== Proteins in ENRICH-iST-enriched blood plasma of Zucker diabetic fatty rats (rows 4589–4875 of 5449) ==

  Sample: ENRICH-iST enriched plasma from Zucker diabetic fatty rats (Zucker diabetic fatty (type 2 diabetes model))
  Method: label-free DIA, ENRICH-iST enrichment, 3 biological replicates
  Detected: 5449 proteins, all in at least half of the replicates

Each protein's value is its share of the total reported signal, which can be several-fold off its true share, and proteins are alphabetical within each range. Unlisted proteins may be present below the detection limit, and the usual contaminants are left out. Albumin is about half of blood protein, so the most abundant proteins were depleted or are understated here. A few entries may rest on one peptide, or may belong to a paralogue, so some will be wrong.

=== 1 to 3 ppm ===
gene name	protein id	protein
AABR07034438.1	M0R9B9	UBX domain protein 7
Abcc3	O88563	ATP-binding cassette sub-family C member 3
AC124205.2	A0A0G2JVE3	Uncharacterized protein
Acbd4	Q6DGF9	Acyl-CoA-binding domain-containing protein 4
Adam17	Q9Z1K9	Disintegrin and metalloproteinase domain-containing protein 17
Adamts13	D4A0T9	ADAM metallopeptidase with thrombospondin type 1 motif, 13
Aff4	D3ZSX2	AF4/FMR2 family, member 4
Alkbh6	G3V9E2	AlkB homolog 6
Amdhd1	D4AAV1	Probable imidazolonepropionase
Amelx	P63278	Amelogenin, X isoform
Anapc1	A0A8I6A4J8	Anaphase promoting complex subunit 1
Anapc4	D3ZUB7	Anaphase-promoting complex subunit 4
Anapc5	A1L1K3	Anaphase-promoting complex subunit 5
Ankib1	D4A731	RBR-type E3 ubiquitin transferase
Ano8	A0A8I6GCQ3	Anoctamin
Ap2s1	P62744	AP-2 complex subunit sigma
Ap4e1	D3ZX21	AP-4 complex subunit epsilon
Appl1	D3ZWA8	Adaptor protein, phosphotyrosine interacting with PH domain and leucine zipper 1
Arhgef6	Q5XXR3	Rho guanine nucleotide exchange factor 6
Armh3	A0A8I5ZM80	Armadillo-like helical domain containing 3
Arpp21	A0A0G2JVX9	cAMP regulated phosphoprotein 21
Atat1	Q6MG11	Alpha-tubulin N-acetyltransferase 1
Atg2b	F1MAF8	Autophagy related 2B
Atg7	Q641Y5	Ubiquitin-like modifier-activating enzyme ATG7
Atp6v1d	Q6P503	V-type proton ATPase subunit D
B0BNC9	B0BNC9	Quinone oxidoreductase-like protein 2
Bach1	D4ACD2	BTB domain and CNC homolog 1
Bckdhb	P35738	2-oxoisovalerate dehydrogenase subunit beta, mitochondrial
Bcl2l14	Q6AYK4	Apoptosis facilitator Bcl-2-like protein 14
Bdnf	P23363	Neurotrophic factor BDNF precursor form
Bfar	Q5PQN2	Bifunctional apoptosis regulator
Bmp2	P49001	Bone morphogenetic protein 2
Boc	D4A0Z7	BOC cell adhesion associated, oncogene regulated
Bpnt1	Q9Z1N4	3'(2'),5'-bisphosphate nucleotidase 1
Bst1	Q63072	ADP-ribosyl cyclase/cyclic ADP-ribose hydrolase 2
Camk1d	A0A8I6AUH0	Calcium/calmodulin-dependent protein kinase ID
Carm1	Q4AE70	Histone-arginine methyltransferase CARM1
Casp2	P55215	Caspase-2
Cav2	Q2IBC5	Caveolin-2
Ccdc51	Q5PPN7	Mitochondrial potassium channel
Ccdc91	Q6AY97	Coiled-coil domain-containing protein 91
Ces2c	O70631	Acylcarnitine hydrolase
Chkb	O54783	Choline/ethanolamine kinase
Clcc1	Q9WU61	Chloride channel CLIC-like protein 1
Cnot11	B0BNA9	CCR4-NOT transcription complex subunit 11
Col16a1	F1LND0	Collagen type XVI alpha 1 chain
Cpeb3	D4AD99	Cytoplasmic polyadenylation element binding protein 3
Cryl1	Q811X6	Lambda-crystallin homolog
Csn1s1	P02661	Alpha-S1-casein
Ctnna1	Q5U302	Catenin alpha 1
Cyld	Q66H62	Ubiquitin carboxyl-terminal hydrolase CYLD
Ddhd2	A0A8I6AUM0	DDHD domain containing 2
Dennd1c	M0RBQ8	DENN/MADD domain containing 1C
Dennd2d	A0A8I6ACY0	DENN domain containing 2D
Dhrs9	Q8VD48	Dehydrogenase/reductase SDR family member 9
Dhx15	D3ZD97	RNA helicase
Dph7	D4A1S8	Diphthamide biosynthesis 7
Dtnbp1	Q5M834	Dysbindin
Edem2	Q6AYI8	alpha-1,2-Mannosidase
Eif4ebp2	Q497A9	Eukaryotic translation initiation factor 4E binding protein 2
Enpp5	P84039	Ectonucleotide pyrophosphatase/phosphodiesterase family member 5
ENSRNOG00000064836	A0A0G2KA93	RT1 class I, locus T24, gene 1
ENSRNOG00000066358	A0A8I6GHU4	Nuclear export mediator factor
ENSRNOG00000068286	A0A8I5ZVV7	Uncharacterized protein
Erh	B2RYQ5	Enhancer of rudimentary homolog
Erlin1	B1WBY7	Erlin
Exosc6	D3ZW38	Exosome component 6
Fam114a1	A0A8I5ZXD6	Family with sequence similarity 114, member A1
Fam120b	A0A0G2K8J8	Family with sequence similarity 120B
Fbln2	G3V6X1	Fibulin 2
Fbn2	F1M5Q4	Fibrillin 2
Fcn2	P57756	Ficolin-2
Fdx2	D4A8N2	Ferredoxin 2
Fig4	Q0Z843	FIG4 phosphoinositide 5-phosphatase
Fli1	Q4Z8P1	Fli-1 proto-oncogene, ETS transcription factor
Frs2	D4A244	Fibroblast growth factor receptor substrate 2
Gask1a	A0A8I6AAQ5	Golgi associated kinase 1A
Gemin2	Q9QZP1	Gem-associated protein 2
Ggct	D3ZPV8	Gamma-glutamyl cyclotransferase
Ghrl	Q9QYH7	Appetite-regulating hormone
Gimap1	A0A8I5YC01	GTPase, IMAP family member 1
Gkn1	Q6SJV7	Foveolin
Gna11	Q9JID2	Guanine nucleotide-binding protein subunit alpha-11
Gopc	A0A8I5ZTW6	Golgi associated PDZ and coiled-coil motif containing
Gpaa1	F7EVW7	Glycosylphosphatidylinositol anchor attachment 1
Gpat4	Q0ZFS7	1-acylglycerol-3-phosphate O-acyltransferase 6 (Lysophosphatidic acid acyltransferase, zeta)
Gstm4	Q5BK56	Glutathione S-transferase Mu 4
Gys1	A2RRU1	Glycogen [starch] synthase, muscle
Hdgf	Q8VHK7	Hepatoma-derived growth factor
Hnrnph2	Q6AY09	Heterogeneous nuclear ribonucleoprotein H2
Hnrnpm	Q62826	Heterogeneous nuclear ribonucleoprotein M
Hpn	Q05511	Serine protease hepsin
Hsd17b11	Q6AYS8	Estradiol 17-beta-dehydrogenase 11
Hspa12a	A0A8I6A691	Heat shock protein family A (Hsp70) member 12A
Hspbp1	Q6IMX7	Hsp70-binding protein 1
Hyi	F1LZJ4	Putative hydroxypyruvate isomerase
Igsf5	Q5VJ70	Immunoglobulin superfamily member 5
Igsf8	A0A140TAA1	Immunoglobulin superfamily, member 8
Irf9	A0A8I5ZQE9	Interferon regulatory factor 9
Irs2	F1MAL5	Insulin receptor substrate 2
Isg15	D4A3X3	ISG15 ubiquitin-like modifier
Itpka	P17105	Inositol-trisphosphate 3-kinase A
Jtb	O88823	Protein JTB
Khdrbs1	Q91V33	KH domain-containing, RNA-binding, signal transduction-associated protein 1
Kidins220	Q9EQG6	Kinase D-interacting substrate of 220 kDa
Kxd1	Q5M853	KxDL motif-containing protein 1
Lag3	Q5BK54	Lymphocyte activation gene 3 protein
Ldhb	P42123	L-lactate dehydrogenase B chain
Lgals1	P11762	Galectin-1
Lmf1	A0A8I6ABF2	Lipase maturation factor
LOC100361052	F1M3Y4	Ig-like domain-containing protein
LOC100361324	D3ZK57	Ig-like domain-containing protein
Lpo	D4A400	Lactoperoxidase
Lrp4	Q9QYP1	Low-density lipoprotein receptor-related protein 4
Ltn1	F1M9Q3	E3 ubiquitin-protein ligase listerin
Ly6g6c	A0A8I6AS77	Lymphocyte antigen 6 family member G6C
Lyg1	D3ZZJ5	Lysozyme g-like protein
Lztfl1	Q562C6	Leucine zipper transcription factor-like protein 1
Map1lc3b	Q62625	Microtubule-associated protein 1 light chain 3 beta
Mapk7	P0C865	Mitogen-activated protein kinase 7
Max	P52164	Protein max
Mbnl1	A0A0G2JX72	Muscleblind-like splicing regulator 1
Mettl25b	Q6AYG0	Methyltransferase-like protein 25B
Mief1	Q5XIS8	Mitochondrial dynamics protein MID51
Mios	D3Z9C0	Meiosis regulator for oocyte development
Mlst8	Q9Z2K5	Target of rapamycin complex subunit LST8
Mob3a	B5DEX8	MOB kinase activator 3A
Mocs2	Q6AY59	Molybdopterin synthase catalytic subunit
Mrpl13	Q5XFW4	Mitochondrial ribosomal protein L13
Mrpl18	B2RZ57	Mitochondrial ribosomal protein L18
Mrpl3	P18665	Large ribosomal subunit protein uL3m
Mrpl40	P83565	Large ribosomal subunit protein mL40
Mrpl44	Q4G067	Mitochondrial ribosomal protein L44
Mrpl58	A0A8I6GEF9	Mitochondrial ribosomal protein L58
Mrps5	D3ZYT2	Mitochondrial ribosomal protein S5
Mt-co3	P05505	Cytochrome c oxidase subunit 3
Mtap	A0A0G2K583	S-methyl-5'-thioadenosine phosphorylase
Mtfmt	Q5I0C5	Methionyl-tRNA formyltransferase, mitochondrial
Myh6/Myh7	P02563	Myosin-6
Myo9a	Q9Z1N3	Unconventional myosin-IXa
Nab1	Q62722	NGFI-A-binding protein 1
Nagk	P81799	N-acetyl-D-glucosamine kinase
Nbr1	Q501R9	Next to BRCA1 gene 1 protein
Nckap1l	A0A0G2JUF9	NCK associated protein 1 like
Ndufaf3	O08776	NADH dehydrogenase [ubiquinone] 1 alpha subcomplex assembly factor 3
Nedd4l	A0A8I6AEH7	HECT-type E3 ubiquitin transferase
Nf2	Q63648	Merlin
Nsun6	B1WC69	NOP2/Sun RNA methyltransferase 6
O55006	O55006	Protein RoBo-1
Obp3	Q78E14	Alpha-2u globulin PGCL4
Ocrl	D3ZGS3	Inositol polyphosphate 5-phosphatase OCRL
Odad2	D3ZXG2	Outer dynein arm docking complex subunit 2
Olr1	O70156	Oxidized low-density lipoprotein receptor 1
Ostm1	A0A8J8Y8J8	Osteoclastogenesis associated transmembrane protein 1
Oxld1	M0R3T0	Oxidoreductase-like domain containing 1
Pak4	B5DF62	P21 (RAC1) activated kinase 4
Pan2	Q6IE70	PAN2-PAN3 deadenylation complex catalytic subunit Pan2
Pank4	Q923S8	4'-phosphopantetheine phosphatase
Pcdh12	F1MA46	Protocadherin 12
Pdcd2l	D3ZSC2	Programmed cell death 2-like
Pdgfrl	Q5RJP7	Platelet-derived growth factor receptor-like protein
Pdxk	O35331	Pyridoxal kinase
Pex11b	F7FA09	Peroxisomal biogenesis factor 11 beta
Pex13	D4A2Y9	Peroxisomal membrane protein PEX13
Pex5	Q2M2R8	Peroxisomal targeting signal 1 receptor
Phaf1	O08654	Phagosome assembly factor 1
Pigt	A0A8I6GIH3	Phosphatidylinositol glycan anchor biosynthesis, class T
Pik3c2a	D3ZTF6	Phosphatidylinositol-4-phosphate 3-kinase, catalytic subunit type 2 alpha
Pik3r3	Q63789	Phosphatidylinositol 3-kinase regulatory subunit gamma
Pisd	D3ZAW2	Phosphatidylserine decarboxylase proenzyme, mitochondrial
Pld1	P70496	Phospholipase D1
Pld4	G3V904	Phospholipase D family, member 4
Polr2m	Q91XQ4	DNA-directed RNA polymerase II subunit GRINL1A
Ppfibp1	A0A8I6ANB2	PPFIA binding protein 1
Ppp1r8	B1WC70	Protein phosphatase 1, regulatory subunit 8
Ppp4c	Q5BJ92	Serine/threonine-protein phosphatase 4 catalytic subunit
Prkx	Q5BK52	Protein kinase, X-linked
Prmt3	O70467	Protein arginine N-methyltransferase 3
Prpf19	Q9JMJ4	Pre-mRNA-processing factor 19
Psmb8	P28064	Proteasome subunit beta type-8
Ptdss2	B2GV22	Phosphatidylserine synthase 2
Ptprs	Q64605	Receptor-type tyrosine-protein phosphatase S
Q5XII8	Q5XII8	Protein C1orf43 homolog
Rab33a	D3ZCU8	RAB33A, member RAS oncogene family
Rab3c/Rab3b	P62824	Ras-related protein Rab-3C
Rab4a	P05714	Ras-related protein Rab-4A
Rabggta	Q08602	Geranylgeranyl transferase type-2 subunit alpha
Rabl3	A0A8I6A072	RAB, member of RAS oncogene family-like 3
Ranbp10	D3Z7Z5	RAN binding protein 10
Ranbp3	A0A8I5ZVI9	RAN binding protein 3
Rasip1	A0A8L2QHS0	Ras interacting protein 1
Rbbp9	O88350	Serine hydrolase RBBP9
Rbm4b	Q64LC9	RNA-binding protein 4B
Rcn2	Q62703	Reticulocalbin-2
Rcn3	I6L9G5	Reticulocalbin-3
RGD1560212	A0A0G2K7P4	N-terminal amino-acid N(alpha)-acetyltransferase NatA
RGD1564480	A0A8I5ZYI4	Similar to polyamine oxidase isoform 2
Ric8a	Q80ZG1	Chaperone Ric-8A
Rmnd5a	D3ZWU9	RING-type E3 ubiquitin transferase
Rnaset2-ps1	A0A8I5ZMB4	Ribonuclease T2
Rnf31	E9PU29	RBR-type E3 ubiquitin transferase
Robo1	O55005	Roundabout homolog 1
Rpa1	Q7TP21	Replication protein A subunit
Rpap1	Q3T1I9	RNA polymerase II-associated protein 1
Rpl22l1	D3ZSF9	Ribosomal protein L22 like 1
Rpl32	P62912	Large ribosomal subunit protein eL32
Rpl35a	P04646	Large ribosomal subunit protein eL33
Rpl36	P39032	Large ribosomal subunit protein eL36
Rrm2b	D4ADQ1	Ribonucleotide reductase regulatory TP53 inducible subunit M2B
Rwdd1	Q99ND9	RWD domain-containing protein 1
S100a10	P05943	Protein S100-A10
Saxo1	Q6AYP6	Stabilizer of axonemal microtubules 1
Scoc	Q5RJZ6	Short coiled-coil protein
Sds	P09367	L-serine dehydratase/L-threonine deaminase
Sec14l5	D4A8B0	SEC14-like lipid binding 5
Sec24d	G3V9S9	SEC24 homolog D, COPII coat complex component
Selenok	P59798	Selenoprotein K
Sema7a	D3ZQP6	Semaphorin 7A (John Milton Hagen blood group)
Septin1	Q5EB96	Septin-1
Serinc3	A0A8I6ADL4	Serine incorporator 3
Serpinb7	G3V6B5	Serpin family B member 7
Sf3a2	Q6AXT8	Splicing factor 3A subunit 2
Sin3b	A0A8I6G8L9	SIN3 transcription regulator family member B
Skic2	A0A0G2QC02	Ski2 like RNA helicase
Skic8	Q4V7A0	Superkiller complex protein 8
Slc9a6	D3ZJ86	Sodium/hydrogen exchanger 6
Slc9a8	Q4L208	Sodium/hydrogen exchanger 8
Slirp	D4A4W6	SRA stem-loop interacting RNA binding protein
Smim7	B0BN70	Small integral membrane protein 7
Smoc1	A0A8I5ZYF0	SPARC related modular calcium binding 1
Smoc2	F7FPL2	SPARC related modular calcium binding 2
Smpdl3a	Q641Z7	Cyclic GMP-AMP phosphodiesterase SMPDL3A
Snrpd2	A0A8I5ZR44	Small nuclear ribonucleoprotein Sm D2
Spint2	F6QKA3	Serine peptidase inhibitor, Kunitz type, 2
Spns1	Q2YDU8	Protein spinster homolog 1
Spryd4	Q4FZT8	SPRY domain-containing protein 4
Srxn1	Q7TP44	sulfiredoxin
St14	Q9JJI7	Suppressor of tumorigenicity 14 protein homolog
Stard3	Q5U2T5	StAR-related lipid transfer protein 3
Stx3	Q08849	Syntaxin-3
Suco	Q710E6	SUN domain-containing ossification factor
Syne1	A0A8I5ZJB9	Spectrin repeat containing, nuclear envelope 1
Tafazzin	A0A0G2K0X0	Tafazzin family protein
Tbc1d2	B5DFA1	TBC1 domain family member 2A
Tbc1d22b	A0A8I5ZW76	TBC1 domain family, member 22B
Tbc1d5	A0A0G2K712	TBC1 domain family, member 5
Tbck	A0A0G2K9Q0	TBC1 domain containing kinase
Tep1	O08653	Telomerase protein component 1
Themis2	D3ZDR7	Thymocyte selection associated family member 2
Thg1l	Q5M965	Probable tRNA(His) guanylyltransferase
Timm23	O35093	Mitochondrial import inner membrane translocase subunit Tim23
Tmed8	A0A8I5ZNC2	Transmembrane p24 trafficking protein family member 8
Tmem120a	Q5HZE2	Transmembrane protein 120A
Tmem134	D3ZF56	Transmembrane protein 134
Tmem237	D3ZAP8	Transmembrane protein 237
Tmem87b	D4A7B6	Transmembrane protein 87B
Tnrc6a	A0A8I6GAR2	Trinucleotide repeat containing adaptor 6A
Tp53rka	D3ZCD7	non-specific serine/threonine protein kinase
Tpmt	Q9Z0T0	Thiopurine S-methyltransferase
Tpp1	Q9EQV6	Tripeptidyl-peptidase 1
Tprkb	Q5PQR8	EKC/KEOPS complex subunit Tprkb
Trhde	Q10836	Thyrotropin-releasing hormone-degrading ectoenzyme
Trim21	D4ACF2	RING-type E3 ubiquitin transferase
Trim34	D3ZA88	Tripartite motif-containing 34
Trim35	Q5RKG6	E3 ubiquitin-protein ligase TRIM35
Trim58	D3ZYF5	Tripartite motif-containing 58
Tssc4	Q5XIB1	U5 small nuclear ribonucleoprotein TSSC4
Ttc13	A0A8I6AC50	Tetratricopeptide repeat domain 13
Tubb4a	B4F7C2	Tubulin beta chain
Tubgcp3	A0A0G2JUU7	Gamma-tubulin complex component
Tyw1	B5DF48	tRNA 4-demethylwyosine synthase (AdoMet-dependent)
Uba3	Q99MI7	NEDD8-activating enzyme E1 catalytic subunit
Ubac1	Q5XIR9	Ubiquitin-associated domain-containing protein 1
Ubqln2	D4AA63	Ubiquilin 2
Ubr1	A0A8I5ZZN6	E3 ubiquitin-protein ligase
Ugdh	O70199	UDP-glucose 6-dehydrogenase
Unc5c	Q761X5	Netrin receptor UNC5C
Usp19	Q6J1Y9	Ubiquitin carboxyl-terminal hydrolase 19
Vps50	F1LSG8	Syndetin
Vps51	F1M4I4	Vacuolar protein sorting-associated protein 51 homolog
Vps53	D3ZPE5	Vacuolar protein sorting-associated protein 53 homolog
Washc3	D3ZKX1	WASH complex subunit 3
Wipf2	A0A8I6AJB8	WAS/WASL interacting protein family, member 2
Xpnpep3	B5DEQ3	Xaa-Pro aminopeptidase 3
Zdhhc17	E9PTT0	Palmitoyltransferase ZDHHC17
Zfyve27	Q6P7B7	Protrudin
Znrf1	A0A8I5ZUZ1	Zinc and ring finger 1